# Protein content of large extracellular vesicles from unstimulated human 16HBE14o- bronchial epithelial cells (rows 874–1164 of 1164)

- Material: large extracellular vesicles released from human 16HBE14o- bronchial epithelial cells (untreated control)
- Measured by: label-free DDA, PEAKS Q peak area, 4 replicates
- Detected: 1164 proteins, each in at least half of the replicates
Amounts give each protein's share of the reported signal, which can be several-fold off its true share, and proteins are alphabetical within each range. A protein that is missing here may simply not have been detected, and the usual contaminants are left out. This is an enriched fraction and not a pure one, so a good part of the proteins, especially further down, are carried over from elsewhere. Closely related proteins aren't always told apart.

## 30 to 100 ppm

| gene | name | annotated in |
| --- | --- | --- |
| ARF5 | ADP-ribosylation factor 5 | Golgi and cytoplasm |
| ARPC5 | Actin-related protein 2/3 complex subunit 5 | cytoplasm and cytoskeleton |
| ATP6V1A | V-type proton ATPase catalytic subunit A | cytoplasm and cytosol |
| ATP6V1C1 | V-type proton ATPase subunit C 1 | cytoplasmic vesicle and secretory vesicle |
| ATP6V1G1 | V-type proton ATPase subunit G 1 | apical cell membrane |
| BASP1 | Brain acid soluble protein 1 | cell membrane and cell projection |
| C11orf54 | Ester hydrolase C11orf54 | nucleus and cytoplasm |
| C1QBP | Complement component 1 Q subcomponent-binding protein, mitochondrial | mitochondrion and nucleus |
| CGN | Cingulin | cell junction and tight junction |
| DUSP3 | Dual specificity protein phosphatase 3 | nucleus and cytoplasm |
| EIF4G1 | Eukaryotic translation initiation factor 4 gamma 1 | cytoplasm and nucleus |
| ENOPH1 | Enolase-phosphatase E1 | cytoplasm and nucleus |
| FKBP3 | Peptidyl-prolyl cis-trans isomerase FKBP3 | nucleus |
| GIPC1 | PDZ domain-containing protein GIPC1 | cytoplasm and membrane |
| HNRNPH1 | Heterogeneous nuclear ribonucleoprotein H | nucleus and nucleoplasm |
| ITGA5 | Integrin alpha-5 | cell membrane and cell junction |
| LIMA1 | LIM domain and actin-binding protein 1 | cytoplasm and cell junction |
| MACROH2A1 | Core histone macro-H2A.1 | nucleus and chromosome |
| MTREX | Exosome RNA helicase MTR4 | nucleus and nucleoplasm |
| MYBBP1A | Myb-binding protein 1A | cytoplasm and nucleus |
| MYO1B | Unconventional myosin-Ib |  |
| NAA15 | N-alpha-acetyltransferase 15, NatA auxiliary subunit | cytoplasm and nucleus |
| PCBD1 | Pterin-4-alpha-carbinolamine dehydratase | cytoplasm and nucleus |
| PFDN1 | Prefoldin subunit 1 |  |
| PPCS | Phosphopantothenate--cysteine ligase |  |
| PRPS2 | Ribose-phosphate pyrophosphokinase 2 |  |
| RPS27 | Small ribosomal subunit protein eS27 | cytoplasm and nucleus |
| SAMHD1 | Deoxynucleoside triphosphate triphosphohydrolase SAMHD1 | nucleus and chromosome |
| SLC30A1 | Proton-coupled zinc antiporter SLC30A1 | cell membrane and basolateral cell membrane |
| SLC5A6 | Sodium-dependent multivitamin transporter | cell membrane and apical cell membrane |
| SNRPA1 | U2 small nuclear ribonucleoprotein A' | nucleus |
| SNRPC | U1 small nuclear ribonucleoprotein C | nucleus |
| SRP9 | Signal recognition particle 9 kDa protein | cytoplasm |
| STEAP4 | Metalloreductase STEAP4 | cell membrane and Golgi |
| TTN | Titin | cytoplasm and nucleus |
| UBE2L3 | Ubiquitin-conjugating enzyme E2 L3 | nucleus and cytoplasm |
| UFD1 | Ubiquitin recognition factor in ER-associated degradation protein 1 | nucleus and cytoplasm |
| UNC45A | Protein unc-45 homolog A | cytoplasm and perinuclear region |

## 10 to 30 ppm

| gene | name | annotated in |
| --- | --- | --- |
| AHSA1 | Activator of 90 kDa heat shock protein ATPase homolog 1 | cytoplasm and cytosol |
| AKR1B1 | Aldo-keto reductase family 1 member B1 | cytoplasm |
| AP1M2 | AP-1 complex subunit mu-2 | Golgi and cytoplasmic vesicle |
| AP2B1 | AP-2 complex subunit beta | cell membrane and membrane |
| ARG1 | Arginase-1 | cytoplasm and cytoplasmic granule |
| ATG3 | Ubiquitin-like-conjugating enzyme ATG3 | cytoplasm |
| AZGP1 | Zinc-alpha-2-glycoprotein | secreted |
| BAIAP2 | BAR/IMD domain-containing adapter protein 2 | cytoplasm and membrane |
| BZW2 | eIF5-mimic protein 1 | cytoplasm |
| CARD14 | Caspase recruitment domain-containing protein 14 | cytoplasm |
| CBX1 | Chromobox protein homolog 1 | nucleus |
| CC2D1A | Coiled-coil and C2 domain-containing protein 1A | cytoplasm and nucleus |
| CCAR2 | Cell cycle and apoptosis regulator protein 2 | nucleus and cytoplasm |
| CCDC6 | Coiled-coil domain-containing protein 6 | cytoplasm and cytoskeleton |
| CCS | Copper chaperone for superoxide dismutase | cytoplasm |
| CHMP2B | Charged multivesicular body protein 2b | cytoplasm and cytosol |
| CHMP4C | Charged multivesicular body protein 4c | cytoplasm and cytosol |
| CHP1 | Calcineurin B homologous protein 1 | nucleus and cytoplasm |
| CLDN4 | Claudin-4 | cell junction and tight junction |
| CNBP | CCHC-type zinc finger nucleic acid binding protein | nucleus and cytoplasm |
| CNPY2 | Protein canopy homolog 2 | endoplasmic reticulum |
| COMT | Catechol O-methyltransferase | cytoplasm and cell membrane |
| COPE | Coatomer subunit epsilon | cytoplasm and Golgi |
| COPS5 | COP9 signalosome complex subunit 5 | cytoplasm and cytosol |
| CRYZ | Quinone oxidoreductase | cytoplasm |
| CST3 | Cystatin-C | secreted |
| CTSA | Lysosomal protective protein | lysosome |
| CYFIP1 | Cytoplasmic FMR1-interacting protein 1 | cytoplasm and perinuclear region |
| DAG1 | Dystroglycan 1 | secreted and extracellular space |
| DDX21 | Nucleolar RNA helicase 2 | nucleus and nucleolus |
| DDX5 | Probable ATP-dependent RNA helicase DDX5 | nucleus and nucleolus |
| DDX6 | Probable ATP-dependent RNA helicase DDX6 | cytoplasm and p-body |
| DNAJA1 | DnaJ homolog subfamily A member 1 | membrane and cytoplasm |
| DNAJB11 | DnaJ homolog subfamily B member 11 | endoplasmic reticulum |
| DNAJC9 | DnaJ homolog subfamily C member 9 | nucleus and cytoplasm |
| DYNC1LI2 | Cytoplasmic dynein 1 light intermediate chain 2 | cytoplasm and cytoskeleton |
| ECI1 | Enoyl-CoA delta isomerase 1, mitochondrial | mitochondrion |
| EFTUD2 | 116 kDa U5 small nuclear ribonucleoprotein component | nucleus |
| EIF2AK2 | Interferon-induced, double-stranded RNA-activated protein kinase | cytoplasm and nucleus |
| EIF3D | Eukaryotic translation initiation factor 3 subunit D | cytoplasm |
| EIF3F | Eukaryotic translation initiation factor 3 subunit F | cytoplasm |
| EIF3G | Eukaryotic translation initiation factor 3 subunit G | cytoplasm and nucleus |
| EIF3J | Eukaryotic translation initiation factor 3 subunit J | cytoplasm |
| EIF4B | Eukaryotic translation initiation factor 4B |  |
| EIF4E | Eukaryotic translation initiation factor 4E | cytoplasm and p-body |
| EIF4H | Eukaryotic translation initiation factor 4H | cytoplasm and perinuclear region |
| EIF5B | Eukaryotic translation initiation factor 5B | cytoplasm |
| ENO2 | Gamma-enolase | cytoplasm and cell membrane |
| ERAP1 | Endoplasmic reticulum aminopeptidase 1 | endoplasmic reticulum |
| ERP44 | Endoplasmic reticulum resident protein 44 | endoplasmic reticulum |
| ESYT1 | Extended synaptotagmin-1 | endoplasmic reticulum and cell membrane |
| ETF1 | Eukaryotic peptide chain release factor subunit 1 | cytoplasm |
| EVPL | Envoplakin | cell junction and desmosome |
| FERMT2 | Fermitin family homolog 2 | cytoplasm and cell cortex |
| FKBP10 | Peptidyl-prolyl cis-trans isomerase FKBP10 | endoplasmic reticulum |
| FLOT1 | Flotillin-1 | cell membrane and endosome |
| FMR1 | Fragile X messenger ribonucleoprotein 1 | cytoplasm and cytoplasmic ribonucleoprotein granule |
| FUS | RNA-binding protein FUS | nucleus |
| GALNT3 | Polypeptide N-acetylgalactosaminyltransferase 3 | Golgi |
| GLOD4 | Glyoxalase domain-containing protein 4 | mitochondrion |
| GMFB | Glia maturation factor beta |  |
| GMPPA | Mannose-1-phosphate guanylyltransferase regulatory subunit alpha | cytoplasm |
| GOLM1 | Golgi membrane protein 1 | Golgi |
| GOLPH3 | Golgi phosphoprotein 3 | Golgi and mitochondrion |
| GSR | Glutathione reductase, mitochondrial | mitochondrion and cytoplasm |
| HDLBP | Vigilin | cytoplasm and nucleus |
| HINT1 | Adenosine 5'-monophosphoramidase HINT1 | cytoplasm and nucleus |
| HMGCS1 | Hydroxymethylglutaryl-CoA synthase, cytoplasmic | cytoplasm |
| HUWE1 | E3 ubiquitin-protein ligase HUWE1 | cytoplasm and nucleus |
| HYOU1 | Hypoxia up-regulated protein 1 | endoplasmic reticulum |
| IRF6 | Interferon regulatory factor 6 | nucleus and cytoplasm |
| KIF18A | Kinesin-like protein KIF18A | cell projection and ruffle |
| KIF5B | Kinesin-1 heavy chain | cytoplasm and cytoskeleton |
| KLHL35 | Kelch-like protein 35 |  |
| LAMA3 | Laminin subunit alpha-3 | secreted and extracellular space |
| LAMP2 | Lysosome-associated membrane glycoprotein 2 | lysosome and endosome membrane |
| LRRC47 | Leucine-rich repeat-containing protein 47 |  |
| LRRC59 | Leucine-rich repeat-containing protein 59 | microsome membrane and endoplasmic reticulum |
| LSM2 | U6 snRNA-associated Sm-like protein LSm2 | nucleus |
| LYPD3 | Ly6/PLAUR domain-containing protein 3 | cell membrane |
| M6PR | Cation-dependent mannose-6-phosphate receptor | lysosome |
| MAGOH | Protein mago nashi homolog | nucleus and cytoplasm |
| MAGOHB | Protein mago nashi homolog 2 | nucleus |
| MOB1A | MOB kinase activator 1A |  |
| MYADM | Myeloid-associated differentiation marker | membrane |
| NAA10 | N-alpha-acetyltransferase 10 | cytoplasm and nucleus |
| NAP1L4 | Nucleosome assembly protein 1-like 4 | nucleus and cytoplasm |
| NMT1 | Glycylpeptide N-tetradecanoyltransferase 1 | cytoplasm and cytosol |
| NPC2 | NPC intracellular cholesterol transporter 2 | secreted and endoplasmic reticulum |
| NUMA1 | Nuclear mitotic apparatus protein 1 | nucleus and nucleoplasm |
| OAT | Ornithine aminotransferase, mitochondrial | mitochondrion |
| P4HA1 | Prolyl 4-hydroxylase subunit alpha-1 | endoplasmic reticulum |
| PABPN1 | Polyadenylate-binding protein 2 | nucleus and cytoplasm |
| PAK2 | Serine/threonine-protein kinase PAK 2 | cytoplasm and nucleus |
| PALS1 | Protein PALS1 | Golgi and cell membrane |
| PFDN6 | Prefoldin subunit 6 |  |
| PFKL | ATP-dependent 6-phosphofructokinase, liver type | cytoplasm |
| PITPNB | Phosphatidylinositol transfer protein beta isoform | Golgi and endoplasmic reticulum |
| PKP2 | Plakophilin-2 | nucleus and cell junction |
| PLS1 | Plastin-1 | cytoplasm and cell projection |
| PLXNB2 | Plexin-B2 | cell membrane |
| PPA2 | Inorganic pyrophosphatase 2, mitochondrial | mitochondrion |
| PRMT5 | Protein arginine N-methyltransferase 5 | cytoplasm and nucleus |
| PRNP | Major prion protein | cell membrane and Golgi |
| PRPF4 | U4/U6 small nuclear ribonucleoprotein Prp4 | nucleus |
| PSAT1 | Phosphoserine aminotransferase |  |
| PSMB10 | Proteasome subunit beta type-10 | cytoplasm and nucleus |
| PSMD6 | 26S proteasome non-ATPase regulatory subunit 6 |  |
| PSMD8 | 26S proteasome non-ATPase regulatory subunit 8 |  |
| PSME3 | Proteasome activator complex subunit 3 | nucleus and cytoplasm |
| PSPC1 | Paraspeckle component 1 | nucleus and nucleolus |
| PTP4A1 | Protein tyrosine phosphatase type IVA 1 | cell membrane and early endosome |
| PUF60 | Poly(U)-binding-splicing factor PUF60 | nucleus |
| RAB3GAP2 | Rab3 GTPase-activating protein non-catalytic subunit | cytoplasm and endoplasmic reticulum |
| RAB8B | Ras-related protein Rab-8B | cell membrane and cytoplasmic vesicle |
| RAC2 | Ras-related C3 botulinum toxin substrate 2 | cytoplasm |
| RALA | Ras-related protein Ral-A | cell membrane and cleavage furrow |
| RANBP3 | Ran-binding protein 3 | cytoplasm and nucleus |
| RBM39 | RNA-binding protein 39 | nucleus |
| RCC2 | Protein RCC2 | nucleus and nucleolus |
| RCN2 | Reticulocalbin-2 | endoplasmic reticulum |
| RELA | Transcription factor p65 | nucleus and cytoplasm |
| RHOC | Rho-related GTP-binding protein RhoC | cell membrane and cleavage furrow |
| RMDN1 | Regulator of microtubule dynamics protein 1 | cytoplasm and cytoskeleton |
| RPL32 | Large ribosomal subunit protein eL32 | cytoplasm |
| RRBP1 | Ribosome-binding protein 1 | endoplasmic reticulum |
| RTCB | RNA-splicing ligase RtcB homolog | nucleus and cytoplasm |
| RTN4 | Reticulon-4 | endoplasmic reticulum and cell membrane |
| S100A13 | Protein S100-A13 | cytoplasm and secreted |
| SCAMP2 | Secretory carrier-associated membrane protein 2 | Golgi and recycling endosome membrane |
| SEC22B | Vesicle-trafficking protein SEC22b | endoplasmic reticulum and Golgi |
| SF3A3 | Splicing factor 3A subunit 3 | nucleus |
| SF3B6 | Splicing factor 3B subunit 6 | nucleus |
| SH3GLB2 | Endophilin-B2 | cytoplasm |
| SKIC8 | Superkiller complex protein 8 | nucleus and cytoplasm |
| SLC16A1 | Monocarboxylate transporter 1 | cell membrane and basolateral cell membrane |
| SLC26A2 | Sulfate transporter | cell membrane and apical cell membrane |
| SLC7A1 | High affinity cationic amino acid transporter 1 | cell membrane |
| SMARCA2 | SWI/SNF-related matrix-associated actin-dependent regulator of chromatin subfamily A member 2 | nucleus |
| SMARCA5 | SWI/SNF-related matrix-associated actin-dependent regulator of chromatin subfamily A member 5 | nucleus and chromosome |
| SMARCC2 | SWI/SNF complex subunit SMARCC2 | nucleus |
| SNRPA | U1 small nuclear ribonucleoprotein A | nucleus |
| SNRPF | Small nuclear ribonucleoprotein F | cytoplasm and cytosol |
| SNX6 | Sorting nexin-6 | early endosome and early endosome membrane |
| SRP72 | Signal recognition particle subunit SRP72 | cytoplasm and endoplasmic reticulum |
| SRSF10 | Serine/arginine-rich splicing factor 10 | nucleus and cytoplasm |
| THOC2 | THO complex subunit 2 | nucleus and cytoplasm |
| TIMP2 | Metalloproteinase inhibitor 2 | secreted |
| TJP1 | Tight junction protein 1 | cell membrane and cell junction |
| TM9SF3 | Transmembrane 9 superfamily member 3 | membrane |
| TNKS1BP1 | 182 kDa tankyrase-1-binding protein | nucleus and cytoplasm |
| TOM1 | Target of Myb1 membrane trafficking protein | cytoplasm and endosome membrane |
| TOP1 | DNA topoisomerase 1 | nucleus and nucleolus |
| TPBG | Trophoblast glycoprotein | cell membrane |
| TPM2 | Tropomyosin beta chain | cytoplasm and cytoskeleton |
| TPP2 | Tripeptidyl-peptidase 2 | cytoplasm and nucleus |
| TRIP10 | Cdc42-interacting protein 4 | cytoplasm and cytoskeleton |
| TRIP12 | E3 ubiquitin-protein ligase TRIP12 | nucleus and nucleoplasm |
| TRMT112 | Multifunctional methyltransferase subunit TRM112-like protein | nucleus and nucleoplasm |
| TSTD1 | Thiosulfate:glutathione sulfurtransferase | cytoplasm and perinuclear region |
| TUBB3 | Tubulin beta-3 chain | cytoplasm and cytoskeleton |
| TYMS | Thymidylate synthase | nucleus and cytoplasm |
| UBA3 | NEDD8-activating enzyme E1 catalytic subunit |  |
| UBE2D2 | Ubiquitin-conjugating enzyme E2 D2 |  |
| UBR4 | E3 ubiquitin-protein ligase UBR4 | cytoplasm and cytoskeleton |
| UGDH | UDP-glucose 6-dehydrogenase |  |
| YARS1 | Tyrosine--tRNA ligase, cytoplasmic | cytoplasm and nucleus |
| YKT6 | Synaptobrevin homolog YKT6 | cytoplasm and cytosol |

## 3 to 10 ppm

| symbol | protein name | annotated in |
| --- | --- | --- |
| ABCF1 | ATP-binding cassette sub-family F member 1 | cytoplasm and nucleus |
| ACBD3 | Golgi resident protein GCP60 | Golgi and mitochondrion |
| ACO1 | Cytoplasmic aconitate hydratase | cytoplasm and cytosol |
| ADA | Adenosine deaminase | cell membrane and cell junction |
| ADAR | Double-stranded RNA-specific adenosine deaminase | cytoplasm and nucleus |
| ADSL | Adenylosuccinate lyase |  |
| ANO6 | Anoctamin-6 | cell membrane |
| AP2A1 | AP-2 complex subunit alpha-1 | cell membrane and membrane |
| ARHGAP17 | Rho GTPase-activating protein 17 | membrane and cytoplasm |
| ARPC1B | Actin-related protein 2/3 complex subunit 1B | cytoplasm and cytoskeleton |
| ARPC5L | Actin-related protein 2/3 complex subunit 5-like protein | cytoplasm and cytoskeleton |
| ATP2B1 | Plasma membrane calcium-transporting ATPase 1 | cell membrane and basolateral cell membrane |
| ATP6AP2 | Renin receptor | endoplasmic reticulum and lysosome |
| ATXN10 | Ataxin-10 | cytoplasm and perinuclear region |
| BABAM2 | BRISC and BRCA1-A complex member 2 | cytoplasm and nucleus |
| CBS | Cystathionine beta-synthase | cytoplasm and nucleus |
| CBX5 | Chromobox protein homolog 5 | nucleus and chromosome |
| CDK2 | Cyclin-dependent kinase 2 | cytoplasm and cytoskeleton |
| CEMIP2 | Cell surface hyaluronidase CEMIP2 | cell membrane |
| CHORDC1 | Cysteine and histidine-rich domain-containing protein 1 |  |
| CIAPIN1 | Anamorsin | cytoplasm and nucleus |
| COPB1 | Coatomer subunit beta | cytoplasm and Golgi |
| COPS8 | COP9 signalosome complex subunit 8 | cytoplasm and nucleus |
| DDX19A | ATP-dependent RNA helicase DDX19A | cytoplasm and nucleus |
| DNAJC7 | DnaJ homolog subfamily C member 7 | cytoplasm and nucleus |
| FARSB | Phenylalanine--tRNA ligase beta subunit | cytoplasm |
| GNA11 | Guanine nucleotide-binding protein subunit alpha-11 | cell membrane and cytoplasm |
| GNA13 | Guanine nucleotide-binding protein subunit alpha-13 | cell membrane and melanosome |
| GORASP2 | Golgi reassembly-stacking protein 2 | Golgi and endoplasmic reticulum |
| HMGB2 | High mobility group protein B2 | nucleus and chromosome |
| HMGB3 | High mobility group protein B3 | nucleus and chromosome |
| IDE | Insulin-degrading enzyme | cytoplasm and cytosol |
| IPO7 | Importin-7 | cytoplasm and nucleus |
| LARS1 | Leucine--tRNA ligase, cytoplasmic | cytoplasm |
| LMO7 | LIM domain only protein 7 |  |
| LRRC57 | Leucine-rich repeat-containing protein 57 | membrane |
| LSM6 | U6 snRNA-associated Sm-like protein LSm6 | cytoplasm and nucleus |
| LUC7L3 | Luc7-like protein 3 | nucleus |
| LZIC | Protein LZIC |  |
| MAT2B | Methionine adenosyltransferase 2 subunit beta |  |
| NCBP1 | Nuclear cap-binding protein subunit 1 | nucleus and cytoplasm |
| NDRG3 | Protein NDRG3 |  |
| NT5DC1 | 5'-nucleotidase domain-containing protein 1 |  |
| PGK2 | Phosphoglycerate kinase 2 | cytoplasm |
| PGM2 | Phosphopentomutase | cytoplasm and cytosol |
| PLAA | Phospholipase A-2-activating protein | nucleus and cytoplasm |
| POLR2H | DNA-directed RNA polymerases I, II, and III subunit RPABC3 | nucleus and nucleolus |
| PPP5C | Serine/threonine-protein phosphatase 5 | nucleus and cytoplasm |
| PRKACA | cAMP-dependent protein kinase catalytic subunit alpha | cytoplasm and cell membrane |
| PRKAR1A | cAMP-dependent protein kinase type I-alpha regulatory subunit | cell membrane |
| PSMC1 | 26S proteasome regulatory subunit 4 | cytoplasm and nucleus |
| RAB9A | Ras-related protein Rab-9A | cell membrane and endoplasmic reticulum |
| RAD23A | UV excision repair protein RAD23 homolog A | nucleus |
| RNF213 | E3 ubiquitin-protein ligase RNF213 | cytoplasm and cytosol |
| RO60 | RNA-binding protein RO60 | cytoplasm |
| RPN1 | Dolichyl-diphosphooligosaccharide--protein glycosyltransferase subunit 1 | endoplasmic reticulum and melanosome |
| RRM1 | Ribonucleoside-diphosphate reductase large subunit | cytoplasm |
| SF3B2 | Splicing factor 3B subunit 2 | nucleus |
| SPR | Sepiapterin reductase | cytoplasm |
| SRRT | Serrate RNA effector molecule homolog | nucleus and nucleoplasm |
| STK24 | Serine/threonine-protein kinase 24 | cytoplasm and nucleus |
| STXBP2 | Syntaxin-binding protein 2 |  |
| STXBP3 | Syntaxin-binding protein 3 | cytoplasm and cytosol |
| SYAP1 | Synapse-associated protein 1 | cytoplasm and perinuclear region |
| TCOF1 | Treacle protein | nucleus and nucleolus |
| TMEM109 | Voltage-gated monoatomic cation channel TMEM109 | nucleus and endoplasmic reticulum |
| TNC | Tenascin | secreted and extracellular space |
| UAP1 | UDP-N-acetylhexosamine pyrophosphorylase | cytoplasm and cytosol |
| UBA6 | Ubiquitin-like modifier-activating enzyme 6 |  |
| XPNPEP1 | Xaa-Pro aminopeptidase 1 | cytoplasm and cytosol |
| XPO7 | Exportin-7 | cytoplasm and nucleus |

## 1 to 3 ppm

| symbol | name | annotated in |
| --- | --- | --- |
| ANKFY1 | Rabankyrin-5 | cytoplasm and endosome membrane |
| ATG7 | Ubiquitin-like modifier-activating enzyme ATG7 | cytoplasm and preautophagosomal structure |
| CLUH | Clustered mitochondria protein homolog | cytoplasm and cytoplasmic granule |
| DNM1L | Dynamin-1-like protein | cytoplasm and cytosol |
| EIF4A2 | Eukaryotic initiation factor 4A-II |  |
| KLC1 | Kinesin light chain 1 | cell projection and growth cone |
| NT5C | 5'(3')-deoxyribonucleotidase, cytosolic type | cytoplasm |
| PALM2AKAP2 | PALM2-AKAP2 fusion protein | apical cell membrane |
| POLD1 | DNA polymerase delta catalytic subunit | nucleus |
| SMC2 | Structural maintenance of chromosomes protein 2 | nucleus and cytoplasm |
| STAT3 | Signal transducer and activator of transcription 3 | cytoplasm and nucleus |
| TIMM44 | Mitochondrial import inner membrane translocase subunit TIM44 | mitochondrion |
| UBE2G1 | Ubiquitin-conjugating enzyme E2 G1 |  |
| XPO5 | Exportin-5 | nucleus and cytoplasm |